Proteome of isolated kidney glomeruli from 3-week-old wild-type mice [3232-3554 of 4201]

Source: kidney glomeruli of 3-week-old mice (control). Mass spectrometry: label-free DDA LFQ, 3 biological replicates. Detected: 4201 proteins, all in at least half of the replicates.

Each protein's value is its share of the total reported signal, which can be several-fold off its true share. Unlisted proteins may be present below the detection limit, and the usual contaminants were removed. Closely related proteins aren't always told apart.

Mitochondrial transcription rescue factor 1 (Mtres1): 14 ppm, detected in 2 of 3; Tetraspanin-9 (Tspan9): 14 ppm, detected in 2 of 3; Exocyst complex component 6B (Exoc6b): 14 ppm; Ras association (RalGDS/AF-6) and pleckstrin homology domains 1 (Raph1): 14 ppm; AP-1 complex subunit sigma-1A (Ap1s1): 14 ppm; Heat shock-related 70 kDa protein 2 (Hspa2): 14 ppm; Integrator complex subunit 7 (Ints7): 14 ppm; Ankyrin repeat and SOCS box protein 9 (Asb9): 14 ppm; Glutathione peroxidase 7 (Gpx7): 14 ppm; UBX domain-containing protein 7 (Ubxn7): 14 ppm.
Thioredoxin, mitochondrial (Txn2): 14 ppm; Monocarboxylate transporter 10 (Slc16a10): 14 ppm; DNA-directed RNA polymerases I, II, and III subunit RPABC1 (Polr2e): 14 ppm, detected in 2 of 3; U6 snRNA-associated Sm-like protein LSm4 (Lsm4): 14 ppm; Inositol 1,4,5-triphosphate receptor associated 1 (Irag1): 14 ppm; Nuclear pore complex protein Nup133 (Nup133): 14 ppm; Biotinidase (Btd): 14 ppm; CTP synthase 2 (Ctps2): 14 ppm; Iodotyrosine deiodinase 1 (Iyd): 14 ppm; Coronin-2A (Coro2a): 14 ppm.
Large ribosomal subunit protein uL15m (Mrpl15): 14 ppm; Iron-sulfur cluster co-chaperone protein HscB (Hscb): 14 ppm; Signal peptidase complex subunit 1 (Spcs1): 14 ppm, detected in 2 of 3; Protein YIF1B (Yif1b): 14 ppm; La-related protein 1 (Larp1): 14 ppm; Ubiquitin carboxyl-terminal hydrolase 47 (Usp47): 14 ppm; ADP-ribosylation factor-like protein 2 (Arl2): 14 ppm; NADH-ubiquinone oxidoreductase chain 2 (mt-Nd2): 14 ppm; DENN domain-containing protein 4C (Dennd4c): 14 ppm, detected in 2 of 3; A-kinase anchor protein 9 (Akap9): 14 ppm.
Mitochondrial import inner membrane translocase subunit Tim23 (Timm23): 14 ppm; 2-oxoglutarate dehydrogenase-like, mitochondrial (Ogdhl): 14 ppm, detected in 2 of 3; Lysosomal alpha-glucosidase (Gaa): 14 ppm; Sodium/hydrogen exchanger 3 (Slc9a3): 14 ppm; 11-beta-hydroxysteroid dehydrogenase 1 (Hsd11b1): 14 ppm, detected in 2 of 3; [F-actin]-monooxygenase MICAL1 (Mical1): 14 ppm; 1-acyl-sn-glycerol-3-phosphate acyltransferase delta (Agpat4): 14 ppm; Alpha-(1,6)-fucosyltransferase (Fut8): 14 ppm, detected in 2 of 3; E3 ubiquitin-protein ligase BRE1A (Rnf20): 14 ppm; GDP-fucose protein O-fucosyltransferase 1 (Pofut1): 14 ppm.
Transcription initiation factor IIB (Gtf2b): 14 ppm; C-type mannose receptor 2 (Mrc2): 14 ppm; DNA (cytosine-5)-methyltransferase 1 (Dnmt1): 14 ppm; 7-methylguanosine phosphate-specific 5'-nucleotidase (Nt5c3b): 14 ppm; Serine/threonine-protein phosphatase 6 regulatory ankyrin repeat subunit A (Ankrd28): 14 ppm; Kinesin-like protein KIF2A (Kif2a): 14 ppm; Procathepsin L (Ctsl): 13 ppm; Pumilio homolog 3 (Pum3): 13 ppm; Phosphoribosyl pyrophosphate synthase-associated protein 2 (Prpsap2): 13 ppm; Nurim (Nrm): 13 ppm, detected in 2 of 3.
Mitochondrial intermembrane space import and assembly protein 40 (Chchd4): 13 ppm, detected in 2 of 3; Ras GTPase-activating protein 1 (Rasa1): 13 ppm; Y+L amino acid transporter 1 (Slc7a7): 13 ppm; Actin filament-associated protein 1-like 2 (Afap1l2): 13 ppm; Haloacid dehalogenase-like hydrolase domain-containing protein 3 (Hdhd3): 13 ppm; Rap1 GTPase-activating protein 1 (Rap1gap): 13 ppm; DCN1-like protein 1 (Dcun1d1): 13 ppm; COMM domain-containing protein 7 (Commd7): 13 ppm; Myotubularin-related protein 12 (Mtmr12): 13 ppm; Adenylate cyclase type 6 (Adcy6): 13 ppm.
Phenazine biosynthesis-like domain-containing protein 2 (Pbld2): 13 ppm; Solute carrier family 22 member 19 (Slc22a19): 13 ppm; Neuropilin-1 (Nrp1): 13 ppm; Copper homeostasis protein cutC homolog (Cutc): 13 ppm; Ubiquitin carboxyl-terminal hydrolase 19 (Usp19): 13 ppm; RAC-beta serine/threonine-protein kinase (Akt2): 13 ppm; Kinase (Itpkb): 13 ppm; Sigma non-opioid intracellular receptor 1 (Sigmar1): 13 ppm, detected in 2 of 3; Large ribosomal subunit protein bL21m (Mrpl21): 13 ppm, detected in 2 of 3; Lysine-specific histone demethylase 1A (Kdm1a): 13 ppm, detected in 2 of 3.
Long-chain fatty acid transport protein 4 (Slc27a4): 13 ppm; Glycine dehydrogenase (decarboxylating), mitochondrial (Gldc): 13 ppm; Septin-5 (Septin5): 13 ppm, detected in 2 of 3; PGAP2-interacting protein (Cwh43): 13 ppm, detected in 2 of 3; Putative divalent cation/proton antiporter TMEM165 (Tmem165): 13 ppm; tRNA-dihydrouridine(47) synthase [NAD(P)(+)]-like (Dus3l): 13 ppm; E3 ubiquitin-protein ligase CBL (Cbl): 13 ppm; Mitochondrial fission process protein 1 (Mtfp1): 13 ppm; D-aminoacyl-tRNA deacylase 2 (Dtd2): 13 ppm, detected in 2 of 3; Smoothelin (Smtn): 13 ppm.
Dedicator of cytokinesis protein 8 (Dock8): 13 ppm; Dipeptidyl peptidase 2 (Dpp7): 13 ppm; Erbin (Erbin): 13 ppm; Protein SON (Son): 13 ppm; Coatomer subunit zeta-2 (Copz2): 13 ppm; Pescadillo homolog (Pes1): 13 ppm; RNA-binding motif, single-stranded-interacting protein 2 (Rbms2): 13 ppm; Patatin-like phospholipase domain-containing protein 6 (Pnpla6): 13 ppm; BAG family molecular chaperone regulator 3 (Bag3): 13 ppm; Phospholipid-transporting ATPase IA (Atp8a1): 13 ppm.
Porphobilinogen deaminase (Hmbs): 13 ppm; Serotransferrin (Tf): 13 ppm; Leucine-rich repeat-containing protein 57 (Lrrc57): 13 ppm; Actin-binding LIM protein 1 (Ablim1): 13 ppm; Signal-induced proliferation-associated protein 1 (Sipa1): 13 ppm, detected in 2 of 3; DnaJ homolog subfamily A member 4 (Dnaja4): 13 ppm; Calcium load-activated calcium channel (Tmco1): 13 ppm; Complement C4-B (C4b): 13 ppm; Glutathione peroxidase 3 (Gpx3): 13 ppm; Platelet factor 4 (Pf4): 13 ppm.
Dolichyl-phosphate beta-glucosyltransferase (Alg5): 13 ppm, detected in 2 of 3; Ubiquinone biosynthesis protein COQ4 homolog, mitochondrial (Coq4): 13 ppm; WD repeat-containing protein 26 (Wdr26): 13 ppm, detected in 2 of 3; Zinc finger Ran-binding domain-containing protein 2 (Zranb2): 13 ppm, detected in 2 of 3; ATP-binding cassette sub-family A member 13 (Abca13): 13 ppm; Ras-related protein Rab-4A (Rab4a): 13 ppm; Cell growth-regulating nucleolar protein (Lyar): 13 ppm; Cdc42 effector protein 4 (Cdc42ep4): 13 ppm; 1-acyl-sn-glycerol-3-phosphate acyltransferase alpha (Agpat1): 13 ppm; Y-box-binding protein 2 (Ybx2): 13 ppm.
Protein FAM3C (Fam3c): 13 ppm; Nucleobindin-2 (Nucb2): 13 ppm; MOB kinase activator 2 (Mob2): 13 ppm; Transmembrane protein 87A (Tmem87a): 13 ppm; EKC/KEOPS complex subunit Tp53rkb (Tp53rkb): 12 ppm; Partitioning defective 3 homolog (Pard3): 12 ppm; Translation initiation factor eIF2B subunit delta (Eif2b4): 12 ppm, detected in 2 of 3; Echinoderm microtubule-associated protein-like 3 (Eml3): 12 ppm; Protein OS-9 (Os9): 12 ppm, detected in 2 of 3; Signal recognition particle 19 kDa protein (Srp19): 12 ppm, detected in 2 of 3.
SR-related and CTD-associated factor 4 (Scaf4): 12 ppm; THO complex subunit 5 homolog (Thoc5): 12 ppm; Dachshund homolog 1 (Dach1): 12 ppm, detected in 2 of 3; Macrophage mannose receptor 1 (Mrc1): 12 ppm; NADH dehydrogenase [ubiquinone] 1 alpha subcomplex subunit 3 (Ndufa3): 12 ppm, detected in 2 of 3; Aldo-keto reductase family 1 member C13 (Akr1c13): 12 ppm; Peroxisomal targeting signal 1 receptor (Pex5): 12 ppm; CDK5 regulatory subunit-associated protein 3 (Cdk5rap3): 12 ppm; Trafficking protein particle complex subunit 12 (Trappc12): 12 ppm; DnaJ homolog subfamily C member 9 (Dnajc9): 12 ppm.
Serine/threonine-protein kinase 10 (Stk10): 12 ppm; Trafficking protein particle complex subunit 4 (Trappc4): 12 ppm; Translation initiation factor IF-2, mitochondrial (Mtif2): 12 ppm; Sphingomyelin phosphodiesterase 4 (Smpd4): 12 ppm; Integrator complex subunit 3 (Ints3): 12 ppm; Bromodomain-containing protein 3 (Brd3): 12 ppm; Vacuolar protein sorting-associated protein 33A (Vps33a): 12 ppm; Polyglutamine-binding protein 1 (Pqbp1): 12 ppm; Serine/threonine-protein kinase PRP4 homolog (Prp4k): 12 ppm; Cathepsin F (Ctsf): 12 ppm.
Acylphosphatase-2 (Acyp2): 12 ppm, detected in 2 of 3; Cleavage and polyadenylation specificity factor subunit 4 (Cpsf4): 12 ppm; Unconventional myosin-X (Myo10): 12 ppm; Phosphatidylinositol 4-phosphate 3-kinase C2 domain-containing subunit alpha (Pik3c2a): 12 ppm; DNA polymerase beta (Polb): 12 ppm; Cell surface glycoprotein MUC18 (Mcam): 12 ppm, detected in 2 of 3; Vacuolar protein sorting-associated protein 16 homolog (Vps16): 12 ppm; SH3 and PX domain-containing protein 2B (Sh3pxd2b): 12 ppm; Gasdermin-D (Gsdmd): 12 ppm; Trans-1,2-dihydrobenzene-1,2-diol dehydrogenase (Dhdh): 12 ppm, detected in 2 of 3.
GPI-anchor transamidase (Pigk): 12 ppm, detected in 2 of 3; Nicotinate phosphoribosyltransferase (Naprt): 12 ppm; Interferon-inducible GTPase 1 (Iigp1): 12 ppm; Large ribosomal subunit protein uL30-like 1 (Rpl7l1): 12 ppm; Mitochondrial import inner membrane translocase subunit TIM16 (Pam16): 12 ppm, detected in 2 of 3; TAF15 RNA polymerase II, TATA box binding protein (TBP)-associated factor (Taf15): 12 ppm, detected in 2 of 3; Influenza virus NS1A-binding protein homolog (Ivns1abp): 12 ppm; mRNA export factor (Rae1): 12 ppm; Spermidine synthase (Srm): 12 ppm; Geranylgeranyl pyrophosphate synthase (Ggps1): 12 ppm, detected in 2 of 3.
Protein adenylyltransferase SelO, mitochondrial (Selenoo): 12 ppm; U6 snRNA-associated Sm-like protein LSm6 (Lsm6): 12 ppm, detected in 2 of 3; Phosphoserine aminotransferase (Psat1): 12 ppm; Dynein light chain roadblock-type 1 (Dynlrb1): 12 ppm, detected in 2 of 3; Mitochondrial coenzyme A transporter SLC25A42 (Slc25a42): 12 ppm, detected in 2 of 3; Vacuolar protein sorting-associated protein 4A (Vps4a): 12 ppm, detected in 2 of 3; Phosphatidylglycerophosphatase and protein-tyrosine phosphatase 1 (Ptpmt1): 12 ppm; Carnosine N-methyltransferase (Carnmt1): 12 ppm; AP-3 complex subunit sigma-2 (Ap3s2): 12 ppm; Hemopexin (Hpx): 12 ppm.
Transmembrane protein 14C (Tmem14c): 12 ppm, detected in 2 of 3; Phenylalanine--tRNA ligase, mitochondrial (Fars2): 12 ppm; FAST kinase domain-containing protein 2, mitochondrial (Fastkd2): 12 ppm; Tetraspanin-14 (Tspan14): 12 ppm; Integrator complex subunit 1 (Ints1): 12 ppm; Copper chaperone for superoxide dismutase (Ccs): 12 ppm, detected in 2 of 3; ADP-ribosylation factor GTPase-activating protein 1 (Arfgap1): 12 ppm, detected in 2 of 3; Spermatogenesis-defective protein 39 homolog (Vipas39): 12 ppm; DIS3-like exonuclease 2 (Dis3l2): 12 ppm; Protein NDRG2 (Ndrg2): 12 ppm, detected in 2 of 3.
Solute carrier family 2, facilitated glucose transporter member 1 (Slc2a1): 12 ppm, detected in 2 of 3; Peroxisomal membrane protein PEX14 (Pex14): 12 ppm; FAS-associated death domain protein (Fadd): 12 ppm; Omega-amidase NIT2 (Nit2): 12 ppm; Eukaryotic translation initiation factor 4E type 2 (Eif4e2): 12 ppm; 5'-deoxynucleotidase HDDC2 (Hddc2): 12 ppm; Protein PBDC1 (Pbdc1): 12 ppm; Receptor-type tyrosine-protein phosphatase mu (Ptprm): 12 ppm; Golgi phosphoprotein 3 (Golph3): 12 ppm; Iron-sulfur cluster assembly 2 homolog, mitochondrial (Isca2): 12 ppm, detected in 2 of 3.
Vesicle-associated membrane protein 5 (Vamp5): 11 ppm, detected in 2 of 3; Mitogen-activated protein kinase kinase kinase 5 (Map3k5): 11 ppm; 1-phosphatidylinositol 4,5-bisphosphate phosphodiesterase gamma-2 (Plcg2): 11 ppm; UBX domain-containing protein 6 (Ubxn6): 11 ppm, detected in 2 of 3; sn-1-specific diacylglycerol lipase ABHD11 (Abhd11): 11 ppm, detected in 2 of 3; Glycogen [starch] synthase, muscle (Gys1): 11 ppm; p21-activated protein kinase-interacting protein 1 (Pak1ip1): 11 ppm, detected in 2 of 3; Clusterin (Clu): 11 ppm; Large ribosomal subunit protein bL17m (Mrpl17): 11 ppm; Coiled-coil domain-containing protein 6 (Ccdc6): 11 ppm.
AT-rich interactive domain-containing protein 1A (Arid1a): 11 ppm; Translation initiation factor eIF2B subunit alpha (Eif2b1): 11 ppm; Importin-11 (Ipo11): 11 ppm; Protein phosphatase 1B (Ppm1b): 11 ppm, detected in 2 of 3; Glucosamine-6-phosphate deaminase 2 (Gnpda2): 11 ppm, detected in 2 of 3; N-acetylgalactosamine-6-sulfatase (Galns): 11 ppm; Pseudouridylate synthase 1 homolog (Pus1): 11 ppm; Protein amnionless (Amn): 11 ppm; [Pyruvate dehydrogenase [acetyl-transferring]]-phosphatase 2, mitochondrial (Pdp2): 11 ppm; Arylsulfatase B (Arsb): 11 ppm, detected in 2 of 3.
COUP transcription factor 2 (Nr2f2/Nr2f1): 11 ppm, detected in 2 of 3; Serine/threonine-protein kinase WNK1 (Wnk1): 11 ppm; Importin-4 (Ipo4): 11 ppm, detected in 2 of 3; SH3 domain-binding protein 1 (Sh3bp1): 11 ppm; Pre-mRNA-splicing factor CWC22 homolog (Cwc22): 11 ppm; Transmembrane protein 9B (Tmem9b): 11 ppm; Cyclin-dependent kinase 17 (Cdk17): 11 ppm; Ubiquitin domain-containing protein UBFD1 (Ubfd1): 11 ppm, detected in 2 of 3; Importin subunit alpha-5 (Kpna1): 11 ppm; Protein furry homolog (Fry): 11 ppm.
Exportin-T (Xpot): 11 ppm; WD repeat-containing protein 48 (Wdr48): 11 ppm, detected in 2 of 3; Metal transporter CNNM2 (Cnnm2): 11 ppm; Multiple coagulation factor deficiency protein 2 homolog (Mcfd2): 11 ppm, detected in 2 of 3; Chaperone Ric-8A (Ric8a): 11 ppm; Interferon-induced, double-stranded RNA-activated protein kinase (Eif2ak2): 11 ppm; Derlin-1 (Derl1): 11 ppm, detected in 2 of 3; Peptidyl-prolyl cis-trans isomerase G (Ppig): 11 ppm, detected in 2 of 3; COMM domain-containing protein 2 (Commd2): 11 ppm; Large ribosomal subunit protein mL62 (Mrpl58): 11 ppm.
Superkiller complex protein 2 (Skic2): 11 ppm; Microfibrillar-associated protein 1B (Mfap1b/Mfap1a): 11 ppm; Bis(5'-adenosyl)-triphosphatase enpp4 (Enpp4): 11 ppm; Amyloid beta precursor protein binding family B member 2 (Apbb2): 11 ppm; Carboxylic ester hydrolase (Ces2g): 11 ppm; DNA repair protein RAD50 (Rad50): 11 ppm; ATP-binding cassette sub-family A member 9 (Abca9): 11 ppm; Nuclear receptor-interacting protein 2 (Nrip2): 11 ppm; Nuclear respiratory factor 1 (Nrf1): 11 ppm; Protein NDRG3 (Ndrg3): 11 ppm, detected in 2 of 3.
Set1/Ash2 histone methyltransferase complex subunit ASH2 (Ash2l): 11 ppm; Ubiquitin-fold modifier 1 (Ufm1): 11 ppm, detected in 2 of 3; U3 small nucleolar RNA-interacting protein 2 (Rrp9): 11 ppm; Translation initiation factor eIF2B subunit epsilon (Eif2b5): 11 ppm; FAS-associated factor 1 (Faf1): 11 ppm; Density-regulated protein (Denr): 11 ppm, detected in 2 of 3; Death-associated protein kinase 3 (Dapk3): 11 ppm; Ras-related protein Rab-27A (Rab27a): 11 ppm, detected in 2 of 3; Plexin domain-containing protein 2 (Plxdc2): 11 ppm; Tetraspanin-15 (Tspan15): 11 ppm, detected in 2 of 3.
Cytohesin-1 (Cyth1): 11 ppm; Guanidinoacetate N-methyltransferase (Gamt): 11 ppm; Ribonucleoside-diphosphate reductase large subunit (Rrm1): 11 ppm; ATP-dependent translocase ABCB1 (Abcb1a/Abcb1b): 11 ppm; tRNA (guanine(6)-N(2))-methyltransferase THUMP3 (Thumpd3): 11 ppm, detected in 2 of 3; Phosphatidylinositol 5-phosphate 4-kinase type-2 beta (Pip4k2b): 11 ppm; Calcineurin subunit B type 1 (Ppp3r1): 11 ppm, detected in 2 of 3; Inhibitor of nuclear factor kappa-B kinase-interacting protein (Ikbip): 11 ppm; Solute carrier family 25 member 16 (Slc25a16): 11 ppm, detected in 2 of 3; Epidermal growth factor receptor kinase substrate 8 (Eps8): 11 ppm.
Transmembrane protein 176B (Tmem176b): 11 ppm; General transcription factor IIIC, polypeptide 3 (Gtf3c3): 11 ppm; N-terminal kinase-like protein (Scyl1): 11 ppm; Myc target protein 1 (Myct1): 11 ppm, detected in 2 of 3; Swi5-dependent recombination DNA repair protein 1 homolog (Sfr1): 11 ppm, detected in 2 of 3; mRNA (2'-O-methyladenosine-N(6)-)-methyltransferase (Pcif1): 11 ppm; Zinc finger CCCH domain-containing protein 4 (Zc3h4): 11 ppm; Integrin alpha-5 (Itga5): 11 ppm; Leucine-rich repeat flightless-interacting protein 2 (Lrrfip2): 11 ppm, detected in 2 of 3; Protein ELYS (Ahctf1): 11 ppm.
Inactive tyrosine-protein kinase PEAK1 (Peak1): 11 ppm; Protein MEMO1 (Memo1): 11 ppm; Disintegrin and metalloproteinase domain-containing protein 9 (Adam9): 11 ppm; Pre-mRNA-splicing factor 38B (Prpf38b): 11 ppm, detected in 2 of 3; Tyrosine-protein phosphatase non-receptor type 12 (Ptpn12): 11 ppm; Mannosyl-oligosaccharide 1,2-alpha-mannosidase IB (Man1a2): 11 ppm; TBC1 domain family member 2B (Tbc1d2b): 11 ppm; Scaffold attachment factor B2 (Safb2): 10 ppm; Retinoblastoma-binding protein 5 (Rbbp5): 10 ppm, detected in 2 of 3; Protein SCO1 homolog, mitochondrial (Sco1): 10 ppm, detected in 2 of 3.
Death-inducer obliterator 1 (Dido1): 10 ppm; Malonyl-CoA-acyl carrier protein transacylase, mitochondrial (Mcat): 10 ppm; Histone-arginine methyltransferase CARM1 (Carm1): 10 ppm; Mannose-1-phosphate guanylyltransferase catalytic subunit beta (Gmppb): 10 ppm; Zinc finger protein 638 (Znf638): 10 ppm; Iron-sulfur cluster assembly 1 homolog, mitochondrial (Isca1): 10 ppm; COMM domain-containing protein 3 (Commd3): 10 ppm; Ubiquilin-1 (Ubqln1): 10 ppm; Aspartate--tRNA ligase, mitochondrial (Dars2): 10 ppm; ATP-binding cassette sub-family B member 6 (Abcb6): 10 ppm.
Acetyl-CoA carboxylase 1 (Acaca): 10 ppm; Ribonuclease P protein subunit p30 (Rpp30): 10 ppm; Synaptosomal-associated protein 47 (Snap47): 10 ppm; Chitinase domain-containing protein 1 (Chid1): 10 ppm; Fibrinogen beta chain (Fgb): 10 ppm; Transmembrane protein 11, mitochondrial (Tmem11): 10 ppm; Golgi-associated plant pathogenesis-related protein 1 (Glipr2): 10 ppm; Serine incorporator 3 (Serinc3): 10 ppm, detected in 2 of 3; Serine/threonine-protein phosphatase 2A 56 kDa regulatory subunit gamma isoform (Ppp2r5c): 10 ppm, detected in 2 of 3; Bone marrow stromal antigen 2 (Bst2): 10 ppm.
Thioredoxin reductase 3 (Txnrd3): 10 ppm; Delta-1-pyrroline-5-carboxylate synthase (Aldh18a1): 10 ppm; Peptidyl-prolyl cis-trans isomerase FKBP11 (Fkbp11): 10 ppm, detected in 2 of 3; OTU domain-containing protein 7B (Otud7b): 10 ppm, detected in 2 of 3; RNA N(6)-adenosine-methyltransferase METTL16 (Mettl16): 10 ppm; Cleavage and polyadenylation specificity factor subunit 3 (Cpsf3): 10 ppm; Transcriptional repressor p66-beta (Gatad2b): 10 ppm, detected in 2 of 3; Pumilio homolog 1 (Pum1): 10 ppm, detected in 2 of 3; Transformation/transcription domain-associated protein (Trrap): 10 ppm; Copper-transporting ATPase 1 (Atp7a): 10 ppm.
Receptor-type tyrosine-protein phosphatase F (Ptprf): 10 ppm; Diacylglycerol O-acyltransferase 1 (Dgat1): 10 ppm, detected in 2 of 3; ER membrane protein complex subunit 4 (Emc4): 10 ppm; Aldehyde dehydrogenase family 3 member B1 (Aldh3b1): 10 ppm; T-cell-specific guanine nucleotide triphosphate-binding protein 1 (Tgtp1/Tgtp2): 10 ppm; Signal recognition particle 9 kDa protein (Srp9): 9.9 ppm, detected in 2 of 3; Secretory carrier-associated membrane protein 4 (Scamp4): 9.9 ppm; Ras-related protein Rab-3A (Rab3a): 9.9 ppm, detected in 2 of 3; HEAT repeat-containing protein 5A (Heatr5a): 9.9 ppm; Ubiquitin conjugation factor E4 B (Ube4b): 9.9 ppm, detected in 2 of 3.
Signal transducing adapter molecule 2 (Stam2): 9.8 ppm; Alpha-1,3/1,6-mannosyltransferase ALG2 (Alg2): 9.8 ppm; Transcobalamin-2 (Tcn2): 9.8 ppm, detected in 2 of 3.